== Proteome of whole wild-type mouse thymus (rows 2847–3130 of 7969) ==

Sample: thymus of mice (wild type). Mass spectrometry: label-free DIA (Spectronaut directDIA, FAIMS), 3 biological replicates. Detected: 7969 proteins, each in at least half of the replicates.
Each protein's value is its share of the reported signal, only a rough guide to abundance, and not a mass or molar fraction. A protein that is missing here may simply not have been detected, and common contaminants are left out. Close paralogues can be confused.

* Znf638 – Zinc finger protein 638 [Q61464] [27 ppm]
* Wdr36 – WD repeat domain 36 [Q3TAQ9] [27 ppm]
* Uck2 – Uridine-cytidine kinase 2 [Q99PM9] [27 ppm]
* Zmat2 – Zinc finger matrin-type protein 2 [Q9CPW7] [27 ppm]
* Mt-Cyb – Cytochrome b [P00158] [27 ppm]
* Akr1c13 – Aldo-keto reductase family 1 member C13 [Q8VC28] [27 ppm]
* Ap3s1 – AP-3 complex subunit sigma-1 [Q9DCR2] [27 ppm]
* Dnaaf5 – Dynein axonemal assembly factor 5 [B9EJR8] [27 ppm]
* Mrpl2 – Large ribosomal subunit protein uL2m [Q9D773] [27 ppm]
* Ccnk – Cyclin-K [O88874] [27 ppm]
* Fgr – Tyrosine-protein kinase Fgr [P14234] [27 ppm]
* Vti1b – Vesicle transport through interaction with t-SNAREs homolog 1B [O88384] [27 ppm]
* Yme1l1 – ATP-dependent zinc metalloprotease YME1L1 [O88967] [27 ppm]
* Sf3a2 – Splicing factor 3A subunit 2 [Q62203] [27 ppm]
* Usp24 – Ubiquitin carboxyl-terminal hydrolase 24 [B1AY13] [27 ppm]
* Dhx16 – RNA helicase [G3X8X0] [27 ppm]
* Taf9b – Transcription initiation factor TFIID subunit 9B [Q6NZA9] [27 ppm]
* Snrnp27 – U4/U6.U5 small nuclear ribonucleoprotein 27 kDa protein [Q8K194] [27 ppm]
* Pdpk1 – 3-phosphoinositide-dependent protein kinase 1 [Q9Z2A0] [27 ppm]
* Dido1 – Death-inducer obliterator 1 [Q8C9B9] [27 ppm]
* Pcif1 – mRNA (2'-O-methyladenosine-N(6)-)-methyltransferase [P59114] [27 ppm]
* Xrn1 – 5'-3' exoribonuclease 1 [P97789] [27 ppm]
* Grwd1 – Glutamate-rich WD repeat-containing protein 1 [Q810D6] [27 ppm]
* Mrpl11 – Large ribosomal subunit protein uL11m [Q9CQF0] [27 ppm]
* Eif2b2 – Translation initiation factor eIF2B subunit beta [Q99LD9] [27 ppm]
* Cbr4 – 3-oxoacyl-[acyl-carrier-protein] reductase [Q91VT4] [27 ppm]
* Ddx56 – Probable ATP-dependent RNA helicase DDX56 [Q9D0R4] [27 ppm]
* Gins3 – DNA replication complex GINS protein PSF3 [Q9CY94] [27 ppm]
* Slc1a5 – Neutral amino acid transporter B(0) [P51912] [27 ppm]
* Srpk1 – SRSF protein kinase 1 [O70551] [27 ppm]
* Wdr70 – WD repeat-containing protein 70 [Q3TWF6] [27 ppm]
* Poldip2 – Polymerase delta-interacting protein 2 [Q91VA6] [27 ppm]
* Fam114a2 – Protein FAM114A2 [Q8VE88] [26 ppm]
* Syngr1 – Synaptogyrin-1 [O55100] [26 ppm]
* Mrpl53 – Large ribosomal subunit protein mL53 [Q9D1H8] [26 ppm]
* Srpra – Signal recognition particle receptor subunit alpha [Q9DBG7] [26 ppm]
* Elac2 – Zinc phosphodiesterase ELAC protein 2 [Q80Y81] [26 ppm]
* Jpt1 – Jupiter microtubule associated homolog 1 [P97825] [26 ppm]
* Dguok – Deoxyguanosine kinase, mitochondrial [Q9QX60] [26 ppm]
* Ublcp1 – Ubiquitin-like domain-containing CTD phosphatase 1 [Q8BGR9] [26 ppm]
* Arhgap15 – Rho GTPase-activating protein 15 [Q811M1] [26 ppm]
* Cdk17 – Cyclin-dependent kinase 17 [Q8K0D0] [26 ppm]
* Cnot9 – CCR4-NOT transcription complex subunit 9 [Q9JKY0] [26 ppm]
* Txn2 – Thioredoxin, mitochondrial [P97493] [26 ppm]
* Rfc1 – Replication factor C subunit 1 [P35601] [26 ppm]
* Polr2h – DNA-directed RNA polymerases I, II, and III subunit RPABC3 [Q923G2] [26 ppm]
* Usp47 – Ubiquitin carboxyl-terminal hydrolase 47 [Q8BY87] [26 ppm]
* Man2c1 – Alpha-mannosidase 2C1 [Q91W89] [26 ppm]
* Hdgfl3 – Hepatoma-derived growth factor-related protein 3 [Q9JMG7] [26 ppm]
* Bag5 – BAG family molecular chaperone regulator 5 [Q8CI32] [26 ppm]
* Dock10 – Dedicator of cytokinesis protein 10 [Q8BZN6] [26 ppm]
* Stau1 – Double-stranded RNA-binding protein Staufen homolog 1 [Q9Z108] [26 ppm]
* Xpo4 – Exportin-4 [Q9ESJ0] [26 ppm]
* Dock5 – Dedicator of cytokinesis protein 5 [B2RY04] [26 ppm]
* Chmp3 – Charged multivesicular body protein 3 [Q9CQ10] [26 ppm]
* Ldah – Lipid droplet-associated hydrolase [Q8BVA5] [26 ppm]
* Mrps16 – Small ribosomal subunit protein bS16m [Q9CPX7] [26 ppm]
* Exoc5 – Exocyst complex component 5 [Q3TPX4] [26 ppm]
* Praf2 – PRA1 family protein 2 [Q9JIG8] [26 ppm]
* Pak1ip1 – p21-activated protein kinase-interacting protein 1 [Q9DCE5] [26 ppm]
* Nectin1 – Nectin-1 [Q9JKF6] [26 ppm]
* Sap130 – Histone deacetylase complex subunit SAP130 [Q8BIH0] [26 ppm]
* Dnaja3 – DnaJ homolog subfamily A member 3, mitochondrial [Q99M87] [26 ppm]
* Gcsh – Glycine cleavage system H protein, mitochondrial [Q91WK5] [26 ppm]
* Htatip2 – Protein HTATIP2 [Q9Z2G9] [26 ppm]
* Mcrip1 – Mapk-regulated corepressor-interacting protein 1 [Q3UGS4] [26 ppm]
* Sdr39u1 – Epimerase family protein SDR39U1 [Q5M8N4] [26 ppm]
* Q6PIU9 – Uncharacterized protein FLJ45252 homolog [26 ppm]
* Ppp3cb – Serine/threonine-protein phosphatase 2B catalytic subunit beta isoform [P48453] [26 ppm]
* Ghitm – Growth hormone-inducible transmembrane protein [Q91VC9] [26 ppm]
* Mrpl28 – Large ribosomal subunit protein bL28m [Q9D1B9] [26 ppm]
* Cdca7l – Cell division cycle-associated 7-like protein [Q922M5] [26 ppm]
* Gimap1 – GTPase IMAP family member 1 [P70224] [26 ppm]
* Alox15 – Polyunsaturated fatty acid lipoxygenase ALOX15 [P39654] [26 ppm]
* Pfkm – ATP-dependent 6-phosphofructokinase, muscle type [P47857] [26 ppm]
* Ift25 – Intraflagellar transport protein 25 homolog [Q9D6H2] [26 ppm]
* Ints1 – Integrator complex subunit 1 [Q6P4S8] [26 ppm]
* Galnt1 – Polypeptide N-acetylgalactosaminyltransferase 1 [O08912] [26 ppm]
* Bst2 – Bone marrow stromal antigen 2 [Q8R2Q8] [26 ppm]
* Pip4k2c – Phosphatidylinositol 5-phosphate 4-kinase type-2 gamma [Q91XU3] [26 ppm]
* Kdm2a – Lysine-specific demethylase 2A [P59997] [26 ppm]
* Ripk1 – Receptor-interacting serine/threonine-protein kinase 1 [Q60855] [26 ppm]
* Scly – Selenocysteine lyase [Q9JLI6] [26 ppm]
* Cfl2 – Cofilin-2 [P45591] [26 ppm]
* Rad51ap1 – RAD51-associated protein 1 [Q8C551] [26 ppm]
* Sema4d – Semaphorin-4D [O09126] [26 ppm]
* Gemin5 – Gem-associated protein 5 [Q8BX17] [26 ppm]
* Brd3 – Bromodomain-containing protein 3 [Q8K2F0] [26 ppm]
* Mydgf – Myeloid-derived growth factor [Q9CPT4] [26 ppm]
* Prkag1 – 5'-AMP-activated protein kinase subunit gamma-1 [O54950] [26 ppm]
* Etv6 – Transcription factor ETV6 [P97360] [26 ppm]
* Slc7a5 – Large neutral amino acids transporter small subunit 1 [Q9Z127] [26 ppm]
* Cfh – Complement factor H [P06909] [26 ppm]
* Commd2 – COMM domain-containing protein 2 [Q8BXC6] [26 ppm]
* Phf8 – Histone lysine demethylase PHF8 [Q80TJ7] [26 ppm]
* Anapc5 – Anaphase-promoting complex subunit 5 [Q8BTZ4] [26 ppm]
* Ints10 – Integrator complex subunit 10 [Q8K2A7] [26 ppm]
* Mrpl41 – Large ribosomal subunit protein mL41 [Q9CQN7] [26 ppm]
* Ifi205a – Interferon-activable protein 205-A [Q8CGE8] [26 ppm]
* Cfap20 – Cilia- and flagella-associated protein 20 [Q8BTU1] [26 ppm]
* Mrps18b – Small ribosomal subunit protein mS40 [Q99N84] [26 ppm]
* Atp6v1c1 – V-type proton ATPase subunit C 1 [Q9Z1G3] [26 ppm]
* Nup35 – Nucleoporin NUP35 [Q8R4R6] [26 ppm]
* Pop1 – Processing of 1, ribonuclease P/MRP family, (S. cerevisiae) [Q8K205] [25 ppm]
* Las1l – Ribosomal biogenesis protein LAS1L [A2BE28] [25 ppm]
* Ikbkb – Inhibitor of nuclear factor kappa-B kinase subunit beta [O88351] [25 ppm]
* Apaf1 – Apoptotic protease-activating factor 1 [O88879] [25 ppm]
* Gm58354 – Solute carrier family 35 member A4 [A0AAQ4VMW9] [25 ppm]
* Znrd2 – Protein ZNRD2 [P56873] [25 ppm]
* Vps45 – Vacuolar protein sorting-associated protein 45 [P97390] [25 ppm]
* Exosc1 – Exosome complex component CSL4 [Q9DAA6] [25 ppm]
* Serpinb3a – Serine (or cysteine) peptidase inhibitor, clade B (ovalbumin), member 3A [G3X9V8] [25 ppm]
* Ikzf2 – Zinc finger protein Helios [P81183] [25 ppm]
* Commd3 – COMM domain-containing protein 3 [Q63829] [25 ppm]
* Pigt – GPI-anchor transamidase component PIGT [Q8BXQ2] [25 ppm]
* Ndufb2 – NADH dehydrogenase [ubiquinone] 1 beta subcomplex subunit 2, mitochondrial [Q9CPU2] [25 ppm]
* P2rx4 – P2X purinoceptor 4 [Q9JJX6] [25 ppm]
* Myh1 – Myosin-1 [Q5SX40] [25 ppm]
* Rab27b – Ras-related protein Rab-27B [Q99P58] [25 ppm]
* Gtf3c2 – General transcription factor 3C polypeptide 2 [Q8BL74] [25 ppm]
* Sec16a – Protein transport protein Sec16A [E9QAT4] [25 ppm]
* Hectd1 – E3 ubiquitin-protein ligase HECTD1 [Q69ZR2] [25 ppm]
* Myo9b – Unconventional myosin-IXb [Q9QY06] [25 ppm]
* Mrpl17 – Large ribosomal subunit protein bL17m [Q9D8P4] [25 ppm]
* Trip4 – Activating signal cointegrator 1 [Q9QXN3] [25 ppm]
* Atg3 – Ubiquitin-like-conjugating enzyme ATG3 [Q9CPX6] [25 ppm]
* Pcbd2 – Pterin-4-alpha-carbinolamine dehydratase 2 [Q9CZL5] [25 ppm]
* Trmt5 – tRNA (guanine(37)-N(1))-methyltransferase [Q9D0C4] [25 ppm]
* Rps6ka5 – Ribosomal protein S6 kinase alpha-5 [Q8C050] [25 ppm]
* Sting1 – Stimulator of interferon genes protein [Q3TBT3] [25 ppm]
* Golph3 – Golgi phosphoprotein 3 [Q9CRA5] [25 ppm]
* Glipr2 – Golgi-associated plant pathogenesis-related protein 1 [Q9CYL5] [25 ppm]
* Ppm1f – Protein phosphatase 1F [Q8CGA0] [25 ppm]
* Cluh – Clustered mitochondria protein homolog [Q5SW19] [25 ppm]
* Tprkb – EKC/KEOPS complex subunit Tprkb [Q8QZZ7] [25 ppm]
* Stxbp3 – Syntaxin-binding protein 3 [Q60770] [25 ppm]
* Utrn – Utrophin [E9Q6R7] [25 ppm]
* Mrpl14 – Large ribosomal subunit protein uL14m [Q9D1I6] [25 ppm]
* Mrpl38 – Large ribosomal subunit protein mL38 [Q8K2M0] [25 ppm]
* Pigs – GPI-anchor transamidase component PIGS [Q6PD26] [25 ppm]
* Ccz1 – Vacuolar fusion protein CCZ1 homolog [Q8C1Y8] [25 ppm]
* Vps4a – Vacuolar protein sorting-associated protein 4A [Q8VEJ9] [25 ppm]
* Naaa – N-acylethanolamine-hydrolyzing acid amidase [Q9D7V9] [25 ppm]
* Hgsnat – Heparan-alpha-glucosaminide N-acetyltransferase [Q3UDW8] [25 ppm]
* Zw10 – Centromere/kinetochore protein zw10 homolog [O54692] [25 ppm]
* Eps15l1 – Epidermal growth factor receptor substrate 15-like 1 [Q60902] [25 ppm]
* Akt2 – RAC-beta serine/threonine-protein kinase [Q60823] [25 ppm]
* Tns3 – Tensin-3 [Q5SSZ5] [25 ppm]
* Fn3krp – Ketosamine-3-kinase [Q8K274] [25 ppm]
* Pik3cd – Phosphatidylinositol 4,5-bisphosphate 3-kinase catalytic subunit delta isoform [O35904] [25 ppm]
* Atl2 – Atlastin-2 [Q6PA06] [25 ppm]
* Txnl4a – Thioredoxin-like protein 4A [P83877] [25 ppm]
* Rprd2 – Regulation of nuclear pre-mRNA domain-containing protein 2 [Q6NXI6] [25 ppm]
* Pacs1 – Phosphofurin acidic cluster sorting protein 1 [Q8K212] [25 ppm]
* Tapbpl – Tapasin-related protein [Q8VD31] [25 ppm]
* Ahcyl1 – S-adenosylhomocysteine hydrolase-like protein 1 [Q80SW1] [25 ppm]
* Entpd1 – Ectonucleoside triphosphate diphosphohydrolase 1 [P55772] [25 ppm]
* Mtnd1 – NADH-ubiquinone oxidoreductase chain 1 [P03888] [25 ppm]
* Cep97 – Centrosomal protein of 97 kDa [Q9CZ62] [25 ppm]
* Atp6v0a1 – V-type proton ATPase 116 kDa subunit a 1 [Q9Z1G4] [25 ppm]
* Asrgl1 – Isoaspartyl peptidase/L-asparaginase [Q8C0M9] [25 ppm]
* Plekho2 – Pleckstrin homology domain-containing family O member 2 [Q8K124] [25 ppm]
* Ctc1 – CST complex subunit CTC1 [Q5SUQ9] [25 ppm]
* Dpf2 – Zinc finger protein ubi-d4 [Q61103] [24 ppm]
* Renbp – N-acylglucosamine 2-epimerase [P82343] [24 ppm]
* Mre11 – Double-strand break repair protein MRE11 [Q61216] [24 ppm]
* Cryz – Quinone oxidoreductase [P47199] [24 ppm]
* Fam98a – Protein FAM98A [Q3TJZ6] [24 ppm]
* Spin1 – Spindlin-1 [Q61142] [24 ppm]
* Zbtb8os – Protein archease [Q505B7] [24 ppm]
* Gtf2e1 – General transcription factor IIE subunit 1 [Q9D0D5] [24 ppm]
* Nelfa – Negative elongation factor A [Q8BG30] [24 ppm]
* Dync1li2 – Cytoplasmic dynein 1 light intermediate chain 2 [Q6PDL0] [24 ppm]
* Hars2 – Histidine--tRNA ligase, mitochondrial [Q99KK9] [24 ppm]
* Gins4 – DNA replication complex GINS protein SLD5 [Q99LZ3] [24 ppm]
* Clk3 – Dual specificity protein kinase CLK3 [O35492] [24 ppm]
* Rdh11 – Retinol dehydrogenase 11 [Q9QYF1] [24 ppm]
* Exosc7 – Exosome complex exonuclease RRP42 [Q9D0M0] [24 ppm]
* Trip13 – Pachytene checkpoint protein 2 homolog [Q3UA06] [24 ppm]
* Mecr – Enoyl-[acyl-carrier-protein] reductase, mitochondrial [Q9DCS3] [24 ppm]
* Nacc1 – Nucleus accumbens-associated protein 1 [Q7TSZ8] [24 ppm]
* Rasgrp2 – RAS guanyl-releasing protein 2 [Q9QUG9] [24 ppm]
* Usp19 – Ubiquitin carboxyl-terminal hydrolase 19 [Q3UJD6] [24 ppm]
* Irf2bp1 – Interferon regulatory factor 2-binding protein 1 [Q8R3Y8] [24 ppm]
* Pfkfb3 – 6-phosphofructo-2-kinase/fructose-2, 6-biphosphatase 3 splice variant 3 [A2AUP5] [24 ppm]
* Eri1 – 3'-5' exoribonuclease 1 [Q7TMF2] [24 ppm]
* Morf4l1 – Mortality factor 4-like protein 1 [P60762] [24 ppm]
* Itsn2 – Intersectin-2 [Q9Z0R6] [24 ppm]
* Phax – Phosphorylated adapter RNA export protein [Q9JJT9] [24 ppm]
* Exoc3 – Exocyst complex component 3 [Q6KAR6] [24 ppm]
* Skic3 – Superkiller complex protein 3 [F8VPK0] [24 ppm]
* Rrp1b – Ribosomal RNA processing protein 1 homolog B [Q91YK2] [24 ppm]
* Nsa2 – Ribosome biogenesis protein NSA2 homolog [Q9CR47] [24 ppm]
* Kif13b – Kinesin family member 13B [A0A286YCV9] [24 ppm]
* Ctsa – Lysosomal protective protein [P16675] [24 ppm]
* Utp18 – U3 small nucleolar RNA-associated protein 18 homolog [Q5SSI6] [24 ppm]
* Alg2 – Alpha-1,3/1,6-mannosyltransferase ALG2 [Q9DBE8] [24 ppm]
* Cert1 – Ceramide transfer protein [Q9EQG9] [24 ppm]
* Rwdd1 – RWD domain-containing protein 1 [Q9CQK7] [24 ppm]
* Parp3 – Protein mono-ADP-ribosyltransferase PARP3 [Q3ULW8] [24 ppm]
* Wipi2 – WD repeat domain phosphoinositide-interacting protein 2 [Q80W47] [24 ppm]
* Pdk1 – [Pyruvate dehydrogenase (acetyl-transferring)] kinase isozyme 1, mitochondrial [Q8BFP9] [24 ppm]
* Ubac2 – Ubiquitin-associated domain-containing protein 2 [Q8R1K1] [24 ppm]
* Dysf – Dysferlin [Q9ESD7] [24 ppm]
* Ehmt2 – Histone-lysine N-methyltransferase EHMT2 [Q9Z148] [24 ppm]
* Noc4l – Nucleolar complex protein 4 homolog [Q8BHY2] [24 ppm]
* Ptrh2 – Peptidyl-tRNA hydrolase 2, mitochondrial [Q8R2Y8] [24 ppm]
* Hpgd – 15-hydroxyprostaglandin dehydrogenase [NAD(+)] [Q8VCC1] [24 ppm]
* Dis3l2 – DIS3-like exonuclease 2 [Q8CI75] [24 ppm]
* Mrps7 – Small ribosomal subunit protein uS7m [Q80X85] [24 ppm]
* Tex10 – Testis-expressed protein 10 [Q3URQ0] [24 ppm]
* Wdr46 – WD repeat-containing protein 46 [Q9Z0H1] [24 ppm]
* Ankrd10 – Ankyrin repeat domain-containing protein 10 [Q99LW0] [24 ppm]
* Smpd2 – Sphingomyelin phosphodiesterase 2 [O70572] [24 ppm]
* Ccdc25 – Coiled-coil domain-containing protein 25 [Q78PG9] [24 ppm]
* Ppm1b – Protein phosphatase 1B [P36993] [24 ppm]
* Alkbh5 – RNA demethylase ALKBH5 [Q3TSG4] [24 ppm]
* Fmr1 – Fragile X messenger ribonucleoprotein 1 [P35922] [24 ppm]
* Ctdspl2 – CTD small phosphatase-like protein 2 [Q8BG15] [24 ppm]
* Bcl2l1 – Bcl-2-like protein 1 [Q64373] [24 ppm]
* Lrrfip1 – Leucine-rich repeat flightless-interacting protein 1 [Q3UZ39] [24 ppm]
* Setd1a – Histone-lysine N-methyltransferase SETD1A [E9PYH6] [24 ppm]
* Epcam – Epithelial cell adhesion molecule [Q99JW5] [24 ppm]
* Apoa2 – Apolipoprotein A-II [P09813] [24 ppm]
* Zc3h18 – Zinc finger CCCH domain-containing protein 18 [Q0P678] [24 ppm]
* Rraga – Ras-related GTP-binding protein A [Q80X95] [24 ppm]
* Pten – Phosphatidylinositol 3,4,5-trisphosphate 3-phosphatase and dual-specificity protein phosphatase PTEN [O08586] [24 ppm]
* Irf2bpl – Probable E3 ubiquitin-protein ligase IRF2BPL [Q8K3X4] [24 ppm]
* Trappc1 – Trafficking protein particle complex subunit 1 [Q5NCF2] [24 ppm]
* Mrps28 – Small ribosomal subunit protein bS1m [Q9CY16] [24 ppm]
* Tsr2 – Pre-rRNA-processing protein TSR2 homolog [Q8C8T8] [24 ppm]
* Pcyox1 – Prenylcysteine oxidase 1 [Q9CQF9] [24 ppm]
* Larp4 – La-related protein 4 [Q8BWW4] [24 ppm]
* Supt4h1a/Supt4h1b – Transcription elongation factor SPT4-A [P63271] [24 ppm]
* Desi1 – Desumoylating isopeptidase 1 [Q9CQT7] [24 ppm]
* Prrc2a – Protein PRRC2A [Q7TSC1] [24 ppm]
* Bnip1 – Vesicle transport protein SEC20 [Q6QD59] [24 ppm]
* Akr1b10 – Aldo-keto reductase family 1, member B10 [G5E895] [24 ppm]
* Rap2b – Ras-related protein Rap-2b [P61226] [24 ppm]
* Gtf3c4 – General transcription factor 3C polypeptide 4 [Q8BMQ2] [24 ppm]
* Skic2 – Superkiller complex protein 2 [Q6NZR5] [24 ppm]
* Tbc1d13 – TBC1 domain family member 13 [Q8R3D1] [24 ppm]
* Prex1 – Phosphatidylinositol 3,4,5-trisphosphate-dependent Rac exchanger 1 protein [Q69ZK0] [24 ppm]
* Alg8 – Dolichyl pyrophosphate Glc1Man9GlcNAc2 alpha-1,3-glucosyltransferase [Q6P8H8] [24 ppm]
* Smurf2 – E3 ubiquitin-protein ligase SMURF2 [A2A5Z6] [24 ppm]
* Vcpip1 – Deubiquitinating protein VCPIP1 [Q8CDG3] [24 ppm]
* Morc3 – MORC family CW-type zinc finger protein 3 [F7BJB9] [24 ppm]
* Acp2 – Lysosomal acid phosphatase [P24638] [23 ppm]
* Mark2 – Serine/threonine-protein kinase MARK2 [Q05512] [23 ppm]
* Nosip – Nitric oxide synthase-interacting protein [Q9D6T0] [23 ppm]
* Bckdha – 2-oxoisovalerate dehydrogenase subunit alpha, mitochondrial [P50136] [23 ppm]
* Slfn5 – Schlafen family member 5 [Q8CBA2] [23 ppm]
* Cd81 – CD81 antigen [P35762] [23 ppm]
* Pltp – Phospholipid transfer protein [P55065] [23 ppm]
* Pecam1 – Platelet endothelial cell adhesion molecule [Q08481] [23 ppm]
* Mia2 – Melanoma inhibitory activity protein 2 [Q91ZV0] [23 ppm]
* Csad – Cysteine sulfinic acid decarboxylase [Q9DBE0] [23 ppm]
* Washc5 – WASH complex subunit 5 [Q8C2E7] [23 ppm]
* Camk2g – Calcium/calmodulin-dependent protein kinase type II subunit gamma [Q923T9] [23 ppm]
* Gpaa1 – GPI-anchor transamidase component GPAA1 [Q9WTK3] [23 ppm]
* Mark3 – MAP/microtubule affinity-regulating kinase 3 [Q03141] [23 ppm]
* Ptges2 – Prostaglandin E synthase 2 [Q8BWM0] [23 ppm]
* Map7d1 – MAP7 domain-containing protein 1 [A2AJI0] [23 ppm]
* Mpeg1 – Macrophage-expressed gene 1 protein [A1L314] [23 ppm]
* Chaf1a – Chromatin assembly factor 1 subunit A [Q9QWF0] [23 ppm]
* Pcid2 – PCI domain-containing protein 2 [Q8BFV2] [23 ppm]
* Ddx54 – ATP-dependent RNA helicase DDX54 [Q8K4L0] [23 ppm]
* Rbpms – RNA-binding protein with multiple splicing [Q9WVB0] [23 ppm]
* Ccdc9 – Coiled-coil domain-containing protein 9 [Q8VC31] [23 ppm]
* Abcd3 – ATP-binding cassette sub-family D member 3 [P55096] [23 ppm]
* Snx17 – Sorting nexin-17 [Q8BVL3] [23 ppm]
* S100a14 – Protein S100-A14 [Q9D2Q8] [23 ppm]
* Mdc1 – Mediator of DNA damage checkpoint protein 1 [Q5PSV9] [23 ppm]
* Arhgap4 – Rho GTPase activating protein 4 [B1AUY3] [23 ppm]
* Rock1 – Rho-associated protein kinase 1 [P70335] [23 ppm]
* Golga2 – Golgin subfamily A member 2 [Q921M4] [23 ppm]
* Dock7 – Dedicator of cytokinesis protein 7 [Q8R1A4] [23 ppm]
* Sde2 – Splicing regulator SDE2 [Q8K1J5] [23 ppm]
* Ddx10 – Probable ATP-dependent RNA helicase DDX10 [Q80Y44] [23 ppm]
* Scyl2 – SCY1-like protein 2 [Q8CFE4] [23 ppm]
* Prkar2a – cAMP-dependent protein kinase type II-alpha regulatory subunit [P12367] [23 ppm]
* Ttc1 – Tetratricopeptide repeat protein 1 [Q91Z38] [23 ppm]
* Vcam1 – Vascular cell adhesion protein 1 [P29533] [23 ppm]
* Upf3b – UPF3 regulator of nonsense transcripts homolog B (yeast) [Q3ULL6] [23 ppm]